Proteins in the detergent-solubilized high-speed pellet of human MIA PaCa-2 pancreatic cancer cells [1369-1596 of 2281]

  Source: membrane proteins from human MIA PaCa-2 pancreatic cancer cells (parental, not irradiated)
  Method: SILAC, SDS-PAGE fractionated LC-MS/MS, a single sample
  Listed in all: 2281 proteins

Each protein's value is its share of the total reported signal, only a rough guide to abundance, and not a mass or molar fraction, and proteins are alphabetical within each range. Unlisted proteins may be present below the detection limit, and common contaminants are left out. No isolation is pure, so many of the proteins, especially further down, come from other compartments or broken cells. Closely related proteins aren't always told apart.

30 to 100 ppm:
  ADP-dependent glucokinase (ADPGK) [Q9BRR6] | known location: secreted
  Aldo-keto reductase family 1 member C1 (AKR1C1/AKR1C2/AKR1C3) [Q04828] | known location: cytoplasm and cytosol
  PRA1 family protein 3 (ARL6IP5) [O75915] | known location: endoplasmic reticulum and cell membrane
  ADP-ribosylation factor-like protein 8A (ARL8A) [Q96BM9] | known location: late endosome membrane and lysosome
  Actin-related protein 2/3 complex subunit 1B (ARPC1B) [O15143] | known location: cytoplasm and cytoskeleton
  V-type proton ATPase subunit B, brain isoform (ATP6V1B2) [P21281] | known location: apical cell membrane and melanosome
  V-type proton ATPase subunit C 1 (ATP6V1C1) [P21283] | known location: cytoplasmic vesicle and secretory vesicle
  V-type proton ATPase subunit D (ATP6V1D) [Q9Y5K8] | known location: membrane and cytoplasmic vesicle
  V-type proton ATPase subunit F (ATP6V1F) [Q16864] | known location: cytoplasmic vesicle and secretory vesicle
  Apoptosis regulator BAX (BAX) [Q07812] | known location: mitochondrion and cytoplasm
  Bleomycin hydrolase (BLMH) [Q13867] | known location: cytoplasm and cytoplasmic granule
  Vesicle transport protein SEC20 (BNIP1) [Q12981] | known location: endoplasmic reticulum and mitochondrion
  Bystin (BYSL) [Q13895] | known location: cytoplasm and nucleus
  Macrophage-capping protein (CAPG) [P40121] | known location: nucleus and cytoplasm
  F-actin-capping protein subunit alpha-2 (CAPZA2) [P47755]
  Caveolae-associated protein 2 (CAVIN2) [O95810] | known location: cytoplasm and cytosol
  Cell division cycle protein 23 homolog (CDC23) [Q9UJX2]
  CUGBP Elav-like family member 1 (CELF1) [Q92879] | known location: nucleus and cytoplasm
  MICOS complex subunit MIC25 (CHCHD6) [Q9BRQ6] | known location: mitochondrion
  CDGSH iron-sulfur domain-containing protein 2 (CISD2) [Q8N5K1] | known location: endoplasmic reticulum and mitochondrion
  Cleavage and polyadenylation specificity factor subunit 1 (CPSF1) [Q10570] | known location: nucleus and nucleoplasm
  Carnitine O-acetyltransferase (CRAT) [P43155] | known location: endoplasmic reticulum and peroxisome
  Catenin alpha-1 (CTNNA1) [P35221] | known location: cytoplasm and cytoskeleton
  Catenin delta-1 (CTNND1) [O60716] | known location: cell junction and adherens junction
  RNA polymerase-associated protein CTR9 homolog (CTR9) [Q6PD62] | known location: nucleus
  Cathepsin B (CTSB) [P07858] | known location: lysosome and melanosome
  Cullin-3 (CUL3) [Q13618] | known location: nucleus and Golgi
  DDB1- and CUL4-associated factor 13 (DCAF13) [Q9NV06] | known location: nucleus and nucleolus
  Probable ATP-dependent RNA helicase DDX49 (DDX49) [Q9Y6V7] | known location: nucleus and nucleolus
  Dehydrogenase/reductase SDR family member 7 (DHRS7) [Q9Y394] | known location: endoplasmic reticulum
  ATP-dependent RNA helicase DHX29 (DHX29) [Q7Z478] | known location: cytoplasm
  DnaJ homolog subfamily C member 13 (DNAJC13) [O75165] | known location: early endosome and early endosome membrane
  Aspartyl aminopeptidase (DNPEP) [Q9ULA0] | known location: cytoplasm
  Dystonin (DST) [Q03001] | known location: cytoplasm and cytoskeleton
  Eukaryotic translation initiation factor 4E (EIF4E) [P06730] | known location: cytoplasm and p-body
  ER membrane protein complex subunit 8 (EMC8) [O43402] | known location: endoplasmic reticulum
  Echinoderm microtubule-associated protein-like 4 (EML4) [Q9HC35] | known location: cytoplasm and cytoskeleton
  Exosome complex component CSL4 (EXOSC1) [Q9Y3B2] | known location: nucleus and nucleolus
  Exosome complex component RRP46 (EXOSC5) [Q9NQT4] | known location: nucleus and nucleolus
  Peptidyl-prolyl cis-trans isomerase FKBP8 (FKBP8) [Q14318] | known location: mitochondrion
  Lysosomal alpha-glucosidase (GAA) [P10253] | known location: lysosome
  Polypeptide N-acetylgalactosaminyltransferase 2 (GALNT2) [Q10471] | known location: Golgi and secreted
  Gem-associated protein 5 (GEMIN5) [Q8TEQ6] | known location: nucleus and nucleoplasm
  Gamma-glutamyl hydrolase (GGH) [Q92820] | known location: secreted and extracellular space
  Guanine nucleotide-binding protein G(I)/G(S)/G(O) subunit gamma-10 (GNG10) [P50151] | known location: cell membrane
  HCLS1-associated protein X-1 (HAX1) [O00165] | known location: mitochondrion and endoplasmic reticulum
  Haloacid dehalogenase-like hydrolase domain-containing 5 (HDHD5) [Q9BXW7]
  HLA class I histocompatibility antigen, C alpha chain (HLA-C) [P10321] | known location: cell membrane and endoplasmic reticulum
  Isocitrate dehydrogenase [NADP], mitochondrial (IDH2) [P48735] | known location: mitochondrion
  Cation-independent mannose-6-phosphate receptor (IGF2R) [P11717] | known location: Golgi and endosome membrane
  Importin-11 (IPO11) [Q9UI26] | known location: cytoplasm and nucleus
  Importin-8 (IPO8) [O15397] | known location: cytoplasm and nucleus
  Leucyl-cystinyl aminopeptidase (LNPEP) [Q9UIQ6] | known location: cell membrane and secreted
  U6 snRNA-associated Sm-like protein LSm3 (LSM3) [P62310] | known location: nucleus
  U6 snRNA-associated Sm-like protein LSm8 (LSM8) [O95777] | known location: nucleus
  LYR motif-containing protein 4 (LYRM4) [Q9HD34] | known location: mitochondrion and nucleus
  Malonyl-CoA-acyl carrier protein transacylase, mitochondrial (MCAT) [Q8IVS2] | known location: mitochondrion
  Malectin (MLEC) [Q14165] | known location: endoplasmic reticulum
  rRNA methyltransferase 3, mitochondrial (MRM3) [Q9HC36] | known location: mitochondrion
  Large ribosomal subunit protein uL16m (MRPL16) [Q9NX20] | known location: mitochondrion
  Large ribosomal subunit protein bL33m (MRPL33) [O75394] | known location: mitochondrion
  Large ribosomal subunit protein mL41 (MRPL41) [Q8IXM3] | known location: mitochondrion
  Large ribosomal subunit protein mL48 (MRPL48) [Q96GC5] | known location: mitochondrion
  Large ribosomal subunit protein mL66 (MRPS18A) [Q9NVS2] | known location: mitochondrion
  Small ribosomal subunit protein mS40 (MRPS18B) [Q9Y676] | known location: mitochondrion
  Small ribosomal subunit protein bS1m (MRPS28) [Q9Y2Q9] | known location: mitochondrion
  Bifunctional methylenetetrahydrofolate dehydrogenase/cyclohydrolase, mitochondrial (MTHFD2) [P13995] | known location: mitochondrion
  NADH dehydrogenase [ubiquinone] 1 beta subcomplex subunit 1 (NDUFB1) [O75438] | known location: mitochondrion
  NADH dehydrogenase [ubiquinone] 1 beta subcomplex subunit 9 (NDUFB9) [Q9Y6M9] | known location: mitochondrion
  NFU1 iron-sulfur cluster scaffold homolog, mitochondrial (NFU1) [Q9UMS0] | known location: mitochondrion and cytoplasm
  Protein Niban 2 (NIBAN2) [Q96TA1] | known location: cytoplasm and cytosol
  GTPase NRas (NRAS) [P01111] | known location: cell membrane and Golgi
  Nuclear ubiquitous casein and cyclin-dependent kinase substrate 1 (NUCKS1) [Q9H1E3] | known location: nucleus and chromosome
  Nucleoporin Nup43 (NUP43) [Q8NFH3] | known location: chromosome and centromere
  Nuclear pore complex protein Nup85 (NUP85) [Q9BW27] | known location: nucleus and nuclear pore complex
  Peflin (PEF1) [Q9UBV8] | known location: cytoplasm and endoplasmic reticulum
  Prefoldin subunit 2 (PFDN2) [Q9UHV9] | known location: nucleus and cytoplasm
  Prefoldin subunit 6 (PFDN6) [O15212]
  6-phosphogluconate dehydrogenase, decarboxylating (PGD) [P52209] | known location: cytoplasm
  DNA polymerase delta subunit 2 (POLD2) [P49005] | known location: nucleus
  DNA-directed RNA polymerase II subunit RPB3 (POLR2C) [P19387] | known location: nucleus
  Serine/threonine-protein phosphatase 2A 56 kDa regulatory subunit delta isoform (PPP2R5D) [Q14738] | known location: cytoplasm and nucleus
  cAMP-dependent protein kinase type I-alpha regulatory subunit (PRKAR1A) [P10644] | known location: cell membrane
  Receptor-type tyrosine-protein phosphatase F (PTPRF) [P10586] | known location: membrane
  Peptidyl-tRNA hydrolase 2, mitochondrial (PTRH2) [Q9Y3E5] | known location: mitochondrion
  Rab3 GTPase-activating protein catalytic subunit (RAB3GAP1) [Q15042] | known location: cytoplasm and endoplasmic reticulum
  Ras-related protein Rab-9A (RAB9A) [P51151] | known location: cell membrane and endoplasmic reticulum
  Protein RER1 (RER1) [O15258] | known location: Golgi
  Required for meiotic nuclear division protein 1 homolog (RMND1) [Q9NWS8] | known location: mitochondrion
  RNA-binding protein with serine-rich domain 1 (RNPS1) [Q15287] | known location: nucleus and cytoplasm
  Replication protein A 70 kDa DNA-binding subunit (RPA1) [P27694] | known location: nucleus and pml body
  Replication protein A 32 kDa subunit (RPA2) [P15927] | known location: nucleus and pml body
  Ribosomal RNA processing protein 36 homolog (RRP36) [Q96EU6] | known location: nucleus and nucleolus
  Ribosomal RNA-processing protein 7 homolog A (RRP7A) [Q9Y3A4] | known location: nucleus and nucleolus
  Stromal cell-derived factor 2 (SDF2) [Q99470] | known location: secreted
  45 kDa calcium-binding protein (SDF4) [Q9BRK5] | known location: Golgi and cytoplasm
  Superkiller complex protein 8 (SKIC8) [Q9GZS3] | known location: nucleus and cytoplasm
  Mitochondrial dicarboxylate carrier (SLC25A10) [Q9UBX3] | known location: mitochondrion
  Solute carrier family 2, facilitated glucose transporter member 1 (SLC2A1) [P11166] | known location: cell membrane and melanosome
  Superoxide dismutase [Cu-Zn] (SOD1) [P00441] | known location: cytoplasm and nucleus
  Sorbitol dehydrogenase (SORD) [Q00796] | known location: mitochondrion and cell projection
  Serine palmitoyltransferase 1 (SPTLC1) [O15269] | known location: endoplasmic reticulum
  Dolichyl-diphosphooligosaccharide--protein glycosyltransferase subunit STT3B (STT3B) [Q8TCJ2] | known location: endoplasmic reticulum
  E3 ubiquitin-protein ligase CHIP (STUB1) [Q9UNE7] | known location: cytoplasm and nucleus
  Syntaxin-4 (STX4) [Q12846] | known location: cell membrane and cell projection
  Small ubiquitin-related modifier 1 (SUMO1/SUMO1P1) [P63165] | known location: nucleus and cytoplasm
  Transaldolase (TALDO1) [P37837] | known location: nucleus and cytoplasm
  Phosphatidate cytidylyltransferase, mitochondrial (TAMM41) [Q96BW9] | known location: mitochondrion
  Threonine--tRNA ligase, mitochondrial (TARS2) [Q9BW92] | known location: mitochondrion
  Transducin beta-like protein 3 (TBL3) [Q12788] | known location: nucleus and nucleolus
  THO complex subunit 1 (THOC1) [Q96FV9] | known location: nucleus and nucleoplasm
  Calcium load-activated calcium channel (TMCO1) [Q9UM00] | known location: endoplasmic reticulum and Golgi
  Transmembrane emp24 domain-containing protein 2 (TMED2) [Q15363] | known location: cytoplasmic vesicle membrane and cytoplasmic vesicle
  Transmembrane protein 205 (TMEM205) [Q6UW68] | known location: membrane
  Transmembrane protein 214 (TMEM214) [Q6NUQ4] | known location: endoplasmic reticulum
  Tropomodulin-3 (TMOD3) [Q9NYL9] | known location: cytoplasm and cytoskeleton
  Trophoblast glycoprotein (TPBG) [Q13641] | known location: cell membrane
  Tropomyosin alpha-3 chain (TPM3) [P06753] | known location: cytoplasm and cytoskeleton
  Trafficking protein particle complex subunit 5 (TRAPPC5) [Q8IUR0] | known location: Golgi and endoplasmic reticulum
  Multifunctional methyltransferase subunit TRM112-like protein (TRMT112) [Q9UI30] | known location: nucleus and nucleoplasm
  Translin-associated protein X (TSNAX) [Q99598] | known location: cytoplasm and perinuclear region
  Ubiquilin-1 (UBQLN1/UBQLN2) [Q9UMX0] | known location: cytoplasm and nucleus
  Vasodilator-stimulated phosphoprotein (VASP) [P50552] | known location: cytoplasm and cytoskeleton
  Vacuolar ATPase assembly integral membrane protein VMA21 (VMA21) [Q3ZAQ7] | known location: endoplasmic reticulum and cytoplasmic vesicle
  WD repeat-containing protein 74 (WDR74) [Q6RFH5] | known location: nucleus and nucleolus
  BUB3-interacting and GLEBS motif-containing protein ZNF207 (ZNF207) [O43670] | known location: nucleus and chromosome

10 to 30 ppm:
  Peroxisomal acyl-coenzyme A oxidase 1 (ACOX1) [Q15067] | known location: peroxisome
  Anaphase-promoting complex subunit 7 (ANAPC7) [Q9UJX3] | known location: cytoplasm and cytoskeleton
  Bifunctional purine biosynthesis protein ATIC (ATIC) [P31939] | known location: cytoplasm and cytosol
  Bcl-2 homologous antagonist/killer (BAK1) [Q16611] | known location: mitochondrion
  Bromodomain adjacent to zinc finger domain protein 1A (BAZ1A) [Q9NRL2] | known location: nucleus
  Branched-chain alpha-ketoacid dehydrogenase kinase (BCKDK) [O14874] | known location: mitochondrion
  Protein BRICK1 (BRK1) [Q8WUW1] | known location: cytoplasm and cytoskeleton
  18S rRNA (guanine-N(7))-methyltransferase (BUD23) [O43709] | known location: nucleus and nucleoplasm
  Carbonyl reductase [NADPH] 1 (CBR1) [P16152] | known location: cytoplasm
  CDK5 regulatory subunit-associated protein 3 (CDK5RAP3) [Q96JB5] | known location: endoplasmic reticulum and cytoplasm
  Calcium homeostasis endoplasmic reticulum protein (CHERP) [Q8IWX8] | known location: cytoplasm and perinuclear region
  Probable cytosolic iron-sulfur protein assembly protein CIAO1 (CIAO1) [O76071] | known location: cytoplasm
  C-terminal-binding protein 1 (CTBP1) [Q13363] | known location: cytoplasm and nucleus
  Cathepsin Z (CTSZ) [Q9UBR2] | known location: lysosome
  Cullin-1 (CUL1) [Q13616]
  Cullin-4A (CUL4A) [Q13619]
  Spliceosome-associated protein CWC15 homolog (CWC15) [Q9P013] | known location: nucleus
  7-dehydrocholesterol reductase (DHCR7) [Q9UBM7] | known location: endoplasmic reticulum
  DnaJ homolog subfamily C member 2 (DNAJC2) [Q99543] | known location: nucleus and cytoplasm
  Enhancer of mRNA-decapping protein 4 (EDC4) [Q6P2E9] | known location: cytoplasm and p-body
  Translation initiation factor eIF2B subunit beta (EIF2B2) [P49770] | known location: cytoplasm and cytosol
  Translation initiation factor eIF2B subunit gamma (EIF2B3) [Q9NR50] | known location: cytoplasm and cytosol
  ER membrane protein complex subunit 1 (EMC1) [Q8N766] | known location: endoplasmic reticulum
  Ribosomal RNA small subunit methyltransferase NEP1 (EMG1) [Q92979] | known location: nucleus and nucleolus
  Endoplasmic reticulum-Golgi intermediate compartment protein 1 (ERGIC1) [Q969X5] | known location: endoplasmic reticulum and Golgi
  Exosome complex component 10 (EXOSC10) [Q01780] | known location: cytoplasm and nucleus
  Protein FAM3C (FAM3C) [Q92520] | known location: secreted and cytoplasmic vesicle
  Acidic fibroblast growth factor intracellular-binding protein (FIBP) [O43427] | known location: nucleus and endomembrane system
  Formin-like protein 2 (FMNL2) [Q96PY5] | known location: cytoplasm
  Glucose-induced degradation protein 8 homolog (GID8) [Q9NWU2] | known location: cytoplasm and nucleus
  Glutaminase kidney isoform, mitochondrial (GLS) [O94925] | known location: mitochondrion and cytoplasm
  Golgi integral membrane protein 4 (GOLIM4) [O00461] | known location: Golgi and endosome membrane
  Golgi SNAP receptor complex member 2 (GOSR2) [O14653] | known location: Golgi and endoplasmic reticulum
  General transcription factor IIF subunit 2 (GTF2F2) [P13984] | known location: nucleus
  Glycogen [starch] synthase, muscle (GYS1) [P13807]
  Histone acetyltransferase type B catalytic subunit (HAT1) [O14929] | known location: nucleus and mitochondrion
  3-hydroxyisobutyrate dehydrogenase, mitochondrial (HIBADH) [P31937] | known location: mitochondrion
  Serine protease HTRA2, mitochondrial (HTRA2) [O43464] | known location: mitochondrion and endoplasmic reticulum
  E3 ubiquitin-protein ligase HUWE1 (HUWE1) [Q7Z6Z7] | known location: cytoplasm and nucleus
  Insulin-degrading enzyme (IDE) [P14735] | known location: cytoplasm and cytosol
  IST1 homolog (IST1) [P53990] | known location: cytoplasmic vesicle and cytoplasm
  Protein IWS1 homolog (IWS1) [Q96ST2] | known location: nucleus
  Lysine-specific histone demethylase 1A (KDM1A) [O60341] | known location: nucleus and chromosome
  Uncharacterized protein KIAA2013 (KIAA2013) [Q8IYS2] | known location: membrane
  Importin subunit alpha-5 (KPNA1) [P52294] | known location: cytoplasm and nucleus
  Lipid droplet-associated hydrolase (LDAH) [Q9H6V9] | known location: lipid droplet and endoplasmic reticulum
  RNA polymerase-associated protein LEO1 (LEO1) [Q8WVC0] | known location: nucleus
  Large subunit GTPase 1 homolog (LSG1) [Q9H089] | known location: cytoplasm and endoplasmic reticulum
  Myeloid leukemia factor 2 (MLF2) [Q15773] | known location: cytoplasm and nucleus
  Large ribosomal subunit protein uL24m (MRPL24) [Q96A35] | known location: mitochondrion
  Large ribosomal subunit protein mL45 (MRPL45) [Q9BRJ2] | known location: mitochondrion
  Monofunctional C1-tetrahydrofolate synthase, mitochondrial (MTHFD1L) [Q6UB35] | known location: mitochondrion
  N-alpha-acetyltransferase 50 (NAA50) [Q9GZZ1] | known location: cytoplasm and nucleus
  NADH dehydrogenase [ubiquinone] 1 alpha subcomplex subunit 13 (NDUFA13) [Q9P0J0] | known location: mitochondrion and nucleus
  Acyl carrier protein, mitochondrial (NDUFAB1) [O14561] | known location: mitochondrion
  NADH dehydrogenase [ubiquinone] 1 alpha subcomplex assembly factor 3 (NDUFAF3) [Q9BU61] | known location: nucleus and mitochondrion
  NADH dehydrogenase [ubiquinone] 1 beta subcomplex subunit 6 (NDUFB6) [O95139] | known location: mitochondrion
  Acyl-coenzyme A diphosphatase NUDT19 (NUDT19) [A8MXV4] | known location: peroxisome
  Nuclear pore complex protein Nup205 (NUP205) [Q92621] | known location: nucleus and nuclear pore complex
  Protein PALS2 (PALS2) [Q9NZW5] | known location: membrane
  Phosphomevalonate kinase (PMVK) [Q15126] | known location: cytoplasm and cytosol
  Purine nucleoside phosphorylase (PNP) [P00491] | known location: cytoplasm
  DNA-directed RNA polymerase II subunit RPB1 (POLR2A) [P24928] | known location: nucleus and cytoplasm
  DNA-directed RNA polymerases I, II, and III subunit RPABC3 (POLR2H) [P52434] | known location: nucleus and nucleolus
  Serine/threonine-protein phosphatase 6 catalytic subunit (PPP6C) [O00743] | known location: mitochondrion and cytoplasm
  Endothelial protein C receptor (PROCR) [Q9UNN8] | known location: membrane
  Phosphoserine aminotransferase (PSAT1) [Q9Y617]
  Protein tyrosine phosphatase type IVA 2 (PTP4A2) [Q12974] | known location: cell membrane and early endosome
  Poliovirus receptor (PVR) [P15151] | known location: cell membrane and secreted
  Periodic tryptophan protein 2 homolog (PWP2) [Q15269] | known location: nucleus and nucleolus
  Rab-like protein 3 (RABL3) [Q5HYI8]
  RNA-binding protein 34 (RBM34) [P42696] | known location: nucleus and nucleolus
  Reticulocalbin-1 (RCN1) [Q15293] | known location: endoplasmic reticulum
  Retinol dehydrogenase 14 (RDH14) [Q9HBH5]
  Ribonuclease inhibitor (RNH1) [P13489] | known location: cytoplasm and nucleus
  Protein XRP2 (RP2) [O75695] | known location: cell membrane and cell projection
  Small COPII coat GTPase SAR1B (SAR1B) [Q9Y6B6] | known location: endoplasmic reticulum and Golgi
  Succinate dehydrogenase [ubiquinone] cytochrome b small subunit, mitochondrial (SDHD) [O14521] | known location: mitochondrion
  SEC23-interacting protein (SEC23IP) [Q9Y6Y8] | known location: cytoplasmic vesicle and copii-coated vesicle membrane
  Protein transport protein Sec24C (SEC24C) [P53992] | known location: cytoplasmic vesicle and copii-coated vesicle membrane
  Translocation protein SEC62 (SEC62) [Q99442] | known location: endoplasmic reticulum
  Splicing factor 1 (SF1) [Q15637] | known location: nucleus
  Sorting nexin-12 (SNX12) [Q9UMY4] | known location: membrane
  Sorting nexin-4 (SNX4) [O95219] | known location: early endosome membrane
  Spermatid perinuclear RNA-binding protein (STRBP) [Q96SI9] | known location: cytoplasm
  Syntaxin-12 (STX12) [Q86Y82] | known location: endosome membrane and Golgi
  Succinate--CoA ligase [GDP-forming] subunit beta, mitochondrial (SUCLG2) [Q96I99] | known location: mitochondrion
  Transcription elongation factor SPT4 (SUPT4H1) [P63272] | known location: nucleus
  ATP-dependent RNA helicase SUPV3L1, mitochondrial (SUPV3L1) [Q8IYB8] | known location: nucleus and mitochondrion
  Symplekin (SYMPK) [Q92797] | known location: cytoplasm and cytoskeleton
  Mitochondrial import inner membrane translocase subunit Tim23 (TIMM23/TIMM23B) [O14925] | known location: mitochondrion
  Mitochondrial import inner membrane translocase subunit Tim8 A (TIMM8A) [O60220] | known location: mitochondrion
  Transmembrane protein 70, mitochondrial (TMEM70) [Q9BUB7] | known location: mitochondrion
  Sigma intracellular receptor 2 (TMEM97) [Q5BJF2] | known location: rough endoplasmic reticulum membrane and nucleus
  Ubiquitin-conjugating enzyme E2 S (UBE2S) [Q16763]
  Cytochrome b-c1 complex subunit 8 (UQCRQ) [O14949] | known location: mitochondrion
  U3 small nucleolar RNA-associated protein 15 homolog (UTP15) [Q8TED0] | known location: nucleus and nucleolus
  Prefoldin subunit 3 (VBP1) [P61758] | known location: cytoplasm and nucleus
  Vesicle transport through interaction with t-SNAREs homolog 1B (VTI1B) [Q9UEU0] | known location: early endosome membrane and late endosome membrane
  YTH domain-containing family protein 2 (YTHDF2/YTHDF3/YTHDF1) [Q9Y5A9] | known location: cytoplasm and cytosol
  Zinc finger RNA-binding protein (ZFR) [Q96KR1] | known location: nucleus and cytoplasm
  DBIRD complex subunit ZNF326 (ZNF326) [Q5BKZ1] | known location: nucleus